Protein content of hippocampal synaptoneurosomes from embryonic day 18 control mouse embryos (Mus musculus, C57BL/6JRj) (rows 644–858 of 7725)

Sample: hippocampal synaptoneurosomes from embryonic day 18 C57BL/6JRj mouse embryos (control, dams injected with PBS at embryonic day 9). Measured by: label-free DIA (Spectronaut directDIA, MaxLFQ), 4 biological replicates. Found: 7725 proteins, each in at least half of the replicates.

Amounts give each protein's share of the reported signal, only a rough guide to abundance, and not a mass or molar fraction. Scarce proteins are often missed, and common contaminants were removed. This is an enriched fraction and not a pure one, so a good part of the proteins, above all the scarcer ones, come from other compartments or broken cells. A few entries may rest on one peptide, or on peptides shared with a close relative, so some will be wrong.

rank,symbol,protein,amount (%)
644,Rhoa,Transforming protein RhoA,0.026
645,Ndufaf1,"Complex I intermediate-associated protein 30, mitochondrial",0.026
646,Capza2,F-actin-capping protein subunit alpha-2,0.026
647,Psmb8,Proteasome subunit beta type-8,0.026
648,Psmc2,26S proteasome regulatory subunit 7,0.026
649,Atp6v0a1,V-type proton ATPase 116 kDa subunit a 1,0.026
650,Copb1,Coatomer subunit beta,0.026
651,Epha7,Ephrin type-A receptor 7,0.026
652,Tmx2,Thioredoxin-related transmembrane protein 2,0.026
653,Rps6kl1,Ribosomal protein S6 kinase-like 1,0.026
654,Ecsit,"Evolutionarily conserved signaling intermediate in Toll pathway, mitochondrial",0.026
655,Emc2,ER membrane protein complex subunit 2,0.026
656,Dhodh,"Dihydroorotate dehydrogenase (quinone), mitochondrial",0.026
657,Negr1,Neuronal growth regulator 1,0.026
658,Rdh13,Retinol dehydrogenase 13,0.026
659,Dhcr7,7-dehydrocholesterol reductase,0.026
660,Mrpl43,Large ribosomal subunit protein mL43,0.026
661,Fyn,Tyrosine-protein kinase Fyn,0.026
662,Psmb4,Proteasome subunit beta type-4,0.026
663,Mfn2,Mitofusin-2,0.026
664,Dnaja2,DnaJ homolog subfamily A member 2,0.025
665,Prkra,Interferon-inducible double-stranded RNA-dependent protein kinase activator A,0.025
666,Cfl2,Cofilin-2,0.025
667,Aldh5a1,"Succinate-semialdehyde dehydrogenase, mitochondrial",0.025
668,Psma4,Proteasome subunit alpha type-4,0.025
669,Tm9sf3,Transmembrane 9 superfamily member 3,0.025
670,Mrpl18,Large ribosomal subunit protein uL18m,0.025
671,Elp1,Elongator complex protein 1,0.025
672,Ppp1r9b,Neurabin-2,0.025
673,Elp3,Elongator complex protein 3,0.025
674,Tmco1,Calcium load-activated calcium channel,0.025
675,Ddx5,Probable ATP-dependent RNA helicase DDX5,0.025
676,Gcfc2,Intron Large complex component GCFC2,0.025
677,Triqk,Triple QxxK/R motif-containing protein,0.025
678,Apoe,Apolipoprotein E,0.025
679,Sec62,Translocation protein SEC62,0.025
680,Anp32a,Acidic leucine-rich nuclear phosphoprotein 32 family member A,0.025
681,Rdx,Radixin,0.025
682,Rpl31,Large ribosomal subunit protein eL31,0.025
683,Gng12,Guanine nucleotide-binding protein G(I)/G(S)/G(O) subunit gamma-12,0.025
684,Stt3b,Dolichyl-diphosphooligosaccharide--protein glycosyltransferase subunit STT3B,0.025
685,Mccc2,"Methylcrotonoyl-CoA carboxylase beta chain, mitochondrial",0.025
686,Tst,Thiosulfate sulfurtransferase,0.025
687,Emc1,ER membrane protein complex subunit 1,0.025
688,Mrps34,Small ribosomal subunit protein mS34,0.025
689,Psmb6,Proteasome subunit beta type-6,0.025
690,Dnajc11,DnaJ homolog subfamily C member 11,0.025
691,Eif3g,Eukaryotic translation initiation factor 3 subunit G,0.025
692,Myo5a,Unconventional myosin-Va,0.025
693,Tmem33,Transmembrane protein 33,0.025
694,Cadm3,Cell adhesion molecule 3,0.025
695,Bzw2,eIF5-mimic protein 1,0.025
696,Msn,Moesin,0.024
697,Tenm4,Teneurin-4,0.024
698,Tmem43,Transmembrane protein 43,0.024
699,Slirp,"SRA stem-loop-interacting RNA-binding protein, mitochondrial",0.024
700,Rdh14,Retinol dehydrogenase 14,0.024
701,Smurf1,E3 ubiquitin-protein ligase SMURF1,0.024
702,Hnrnpu,Heterogeneous nuclear ribonucleoprotein U,0.024
703,Psma6,Proteasome subunit alpha type-6,0.024
704,Dync1li2,Cytoplasmic dynein 1 light intermediate chain 2,0.024
705,Slc44a2,Choline transporter-like protein 2,0.024
706,Sec61a2,Protein transport protein Sec61 subunit alpha isoform 2,0.024
707,Rab22a,Ras-related protein Rab-22A,0.024
708,Nckap1,Nck-associated protein 1,0.024
709,Scamp1,Secretory carrier-associated membrane protein 1,0.024
710,Cnpy2,Protein canopy homolog 2,0.024
711,Mccc1,"Methylcrotonoyl-CoA carboxylase subunit alpha, mitochondrial",0.024
712,Aldh4a1,"Delta-1-pyrroline-5-carboxylate dehydrogenase, mitochondrial",0.024
713,Arpc4,Actin-related protein 2/3 complex subunit 4,0.024
714,Mpc1,Mitochondrial pyruvate carrier 1,0.024
715,Efnb1,Ephrin-B1,0.023
716,Npc2,NPC intracellular cholesterol transporter 2,0.023
717,Actn1,Alpha-actinin-1,0.023
718,Ap1g1,AP-1 complex subunit gamma-1,0.023
719,Upf1,Regulator of nonsense transcripts 1,0.023
720,Mrpl45,Large ribosomal subunit protein mL45,0.023
721,Rps27,Small ribosomal subunit protein eS27,0.023
722,Lrrc4b,Leucine-rich repeat-containing protein 4B,0.023
723,Pcca,"Propionyl-CoA carboxylase alpha chain, mitochondrial",0.023
724,Pam16,Mitochondrial import inner membrane translocase subunit TIM16,0.023
725,Fam83b,Protein FAM83B,0.023
726,Efnb3,Ephrin-B3,0.023
727,Amer2,APC membrane recruitment protein 2,0.023
728,Rab14,Ras-related protein Rab-14,0.023
729,Psmb2,Proteasome subunit beta type-2,0.023
730,Gpc1,Glypican-1,0.023
731,Ghitm,Growth hormone-inducible transmembrane protein,0.023
732,Eif3i,Eukaryotic translation initiation factor 3 subunit I,0.023
733,Epb41,Protein 4.1,0.023
734,Csnk2b,Casein kinase II subunit beta,0.023
735,Erp29,Endoplasmic reticulum resident protein 29,0.023
736,Syncrip,Heterogeneous nuclear ribonucleoprotein Q,0.023
737,Flot1,Flotillin-1,0.023
738,Acat2,"Acetyl-CoA acetyltransferase, cytosolic",0.023
739,Farsa,Phenylalanine--tRNA ligase alpha subunit,0.023
740,Ruvbl2,RuvB-like 2,0.023
741,H3-5/H3c1/H3c2/…,Histone H3.3C,0.023
742,Kars1,Lysine--tRNA ligase,0.023
743,Chchd2,Coiled-coil-helix-coiled-coil-helix domain-containing protein 2,0.023
744,Cntfr,Ciliary neurotrophic factor receptor subunit alpha,0.023
745,Acadvl,"Very long-chain specific acyl-CoA dehydrogenase, mitochondrial",0.022
746,Hip1,Huntingtin-interacting protein 1,0.022
747,Atp2b2,Plasma membrane calcium-transporting ATPase 2,0.022
748,Usp5,Ubiquitin carboxyl-terminal hydrolase 5,0.022
749,Dnm3,Dynamin-3,0.022
750,Vamp2,Vesicle-associated membrane protein 2,0.022
751,Pafah1b1,Platelet-activating factor acetylhydrolase IB subunit beta,0.022
752,Gatd3,"Glutamine amidotransferase-like class 1 domain-containing protein 3, mitochondrial",0.022
753,Itga6,Integrin alpha-6,0.022
754,Slc25a23,Mitochondrial adenyl nucleotide antiporter SLC25A23,0.022
755,Nt5dc3,5'-nucleotidase domain-containing protein 3,0.022
756,Psma5,Proteasome subunit alpha type-5,0.022
757,Nudc,Nuclear migration protein nudC,0.022
758,Ruvbl1,RuvB-like 1,0.022
759,Sec22b,Vesicle-trafficking protein SEC22b,0.022
760,Oxa1l,Mitochondrial inner membrane protein OXA1L,0.022
761,Arpc1a,Actin-related protein 2/3 complex subunit 1A,0.022
762,Gria2,Glutamate receptor 2,0.022
763,Emc6,ER membrane protein complex subunit 6,0.022
764,Fmnl2,Formin-like protein 2,0.022
765,Ckap5,Cytoskeleton-associated protein 5,0.022
766,Itgb1,Integrin beta-1,0.022
767,Mink1,Misshapen-like kinase 1,0.022
768,Idh3g,"Isocitrate dehydrogenase [NAD] subunit gamma 1, mitochondrial",0.022
769,Crym,Ketimine reductase mu-crystallin,0.022
770,Cbr1,Carbonyl reductase [NADPH] 1,0.022
771,Fads1,Acyl-CoA (8-3)-desaturase,0.022
772,Atxn10,Ataxin-10,0.022
773,Fxr2,RNA-binding protein FXR2,0.022
774,Bpnt2,"Golgi-resident adenosine 3',5'-bisphosphate 3'-phosphatase",0.022
775,H1-1,Histone H1.1,0.022
776,Mcu,"Calcium uniporter protein, mitochondrial",0.022
777,Mtnd1,NADH-ubiquinone oxidoreductase chain 1,0.022
778,Dpysl4,Dihydropyrimidinase-related protein 4,0.021
779,Cttn,Src substrate cortactin,0.021
780,Map4,Microtubule-associated protein 4,0.021
781,Sv2a,Synaptic vesicle glycoprotein 2A,0.021
782,Dhrs4,Dehydrogenase/reductase SDR family member 4,0.021
783,Psmd14,26S proteasome non-ATPase regulatory subunit 14,0.021
784,Sod2,"Superoxide dismutase [Mn], mitochondrial",0.021
785,Sod1,Superoxide dismutase [Cu-Zn],0.021
786,Slc25a25,Mitochondrial adenyl nucleotide antiporter SLC25A25,0.021
787,Ppp3cb,Serine/threonine-protein phosphatase 2B catalytic subunit beta isoform,0.021
788,Sgta,Small glutamine-rich tetratricopeptide repeat-containing protein alpha,0.021
789,Cdh13,Cadherin-13,0.021
790,Arcn1,Coatomer subunit delta,0.021
791,Pgam1,Phosphoglycerate mutase 1,0.021
792,Rps17,Small ribosomal subunit protein eS17,0.021
793,Vars1,Valine--tRNA ligase,0.021
794,Acot9,"Acyl-coenzyme A thioesterase 9, mitochondrial",0.021
795,Ddx3x,ATP-dependent RNA helicase DDX3X,0.021
796,Gldc,"Glycine dehydrogenase (decarboxylating), mitochondrial",0.021
797,Coro2b,Coronin-2B,0.021
798,Spcs2,Signal peptidase complex subunit 2,0.021
799,Cpt1a,"Carnitine O-palmitoyltransferase 1, liver isoform",0.021
800,Pgk1,Phosphoglycerate kinase 1,0.021
801,Lancl2,LanC-like protein 2,0.021
802,Txndc12,Thioredoxin domain-containing protein 12,0.021
803,Copb2,Coatomer subunit beta',0.021
804,Tagln3,Transgelin-3,0.021
805,Nsun7,Putative methyltransferase NSUN7,0.021
806,Lman1,Protein ERGIC-53,0.021
807,Cask,Peripheral plasma membrane protein CASK,0.021
808,Ppp1cc,Serine/threonine-protein phosphatase PP1-gamma catalytic subunit,0.021
809,Ap3s1,AP-3 complex subunit sigma-1,0.021
810,Herc2,E3 ubiquitin-protein ligase HERC2,0.021
811,Timm17b,Mitochondrial import inner membrane translocase subunit Tim17-B,0.021
812,Nsfl1c,NSFL1 cofactor p47,0.021
813,Xpr1,Solute carrier family 53 member 1,0.021
814,Acaa2,"3-ketoacyl-CoA thiolase, mitochondrial",0.021
815,Mrpl17,Large ribosomal subunit protein bL17m,0.02
816,Pccb,"Propionyl-CoA carboxylase beta chain, mitochondrial",0.02
817,Gng5,Guanine nucleotide-binding protein G(I)/G(S)/G(O) subunit gamma-5,0.02
818,Atat1,Alpha-tubulin N-acetyltransferase 1,0.02
819,Ntrk3,NT-3 growth factor receptor,0.02
820,Sh3gl1,Endophilin-A2,0.02
821,Tm9sf2,Transmembrane 9 superfamily member 2,0.02
822,Tmc3,Transmembrane channel-like protein 3,0.02
823,Dnaja3,"DnaJ homolog subfamily A member 3, mitochondrial",0.02
824,Eif3c,Eukaryotic translation initiation factor 3 subunit C,0.02
825,Itsn1,Intersectin-1,0.02
826,Ddx6,Probable ATP-dependent RNA helicase DDX6,0.02
827,Rab6a,Ras-related protein Rab-6A,0.02
828,Pmpca,Mitochondrial-processing peptidase subunit alpha,0.02
829,Actr3,Actin-related protein 3,0.02
830,Clasp1,CLIP-associating protein 1,0.02
831,Septin3,Neuronal-specific septin-3,0.02
832,Aldoc,Fructose-bisphosphate aldolase C,0.02
833,Psmd11,26S proteasome non-ATPase regulatory subunit 11,0.02
834,Npepps,Puromycin-sensitive aminopeptidase,0.02
835,Emc8,ER membrane protein complex subunit 8,0.02
836,Auh,"Methylglutaconyl-CoA hydratase, mitochondrial",0.02
837,Mapk1,Mitogen-activated protein kinase 1,0.02
838,Armc1,Armadillo repeat-containing protein 1,0.02
839,Cnih2,Protein cornichon homolog 2,0.02
840,Prmt5,Protein arginine N-methyltransferase 5,0.02
841,Psmc1,26S proteasome regulatory subunit 4,0.02
842,Ina,Alpha-internexin,0.02
843,Timm8b,Mitochondrial import inner membrane translocase subunit Tim8 B,0.02
844,Atp6v1a,V-type proton ATPase catalytic subunit A,0.02
845,Trappc3,Trafficking protein particle complex subunit 3,0.02
846,Vps26b,Vacuolar protein sorting-associated protein 26B,0.02
847,Mrpl21,Large ribosomal subunit protein bL21m,0.02
848,Psmb7,Proteasome subunit beta type-7,0.02
849,Eif3f,Eukaryotic translation initiation factor 3 subunit F,0.019
850,Prkaca,cAMP-dependent protein kinase catalytic subunit alpha,0.019
851,Atic,Bifunctional purine biosynthesis protein ATIC,0.019
852,Faf2,FAS-associated factor 2,0.019
853,Ube2d3,Ubiquitin-conjugating enzyme E2 D3,0.019
854,Clasp2,CLIP-associating protein 2,0.019
855,Mtfr1l,Mitochondrial fission regulator 1-like,0.019
856,Panx1,Pannexin-1,0.019
857,Ipo5,Importin-5,0.019
858,Mrpl39,Large ribosomal subunit protein mL39,0.019